## Rcan1 Calcipressin-1, Rattus norvegicus [Q6IN33]

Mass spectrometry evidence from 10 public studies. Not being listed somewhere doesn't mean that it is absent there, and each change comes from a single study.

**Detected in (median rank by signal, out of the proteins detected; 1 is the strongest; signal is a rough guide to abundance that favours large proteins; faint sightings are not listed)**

frontal cortex | no. 2400 of 5800 (2 studies, 2300 to 2400)
cerebellar white matter | no. 2300 of 4900 (1 study)
cerebellum molecular layer | no. 2500 of 5100 (1 study)
hippocampus | no. 3200 of 6400 (4 studies, 2400 to 4200)
lateral septum | no. 2500 of 3800 (1 study)
spinal cord | no. 3600 of 5700 (2 studies, 3200 to 4000)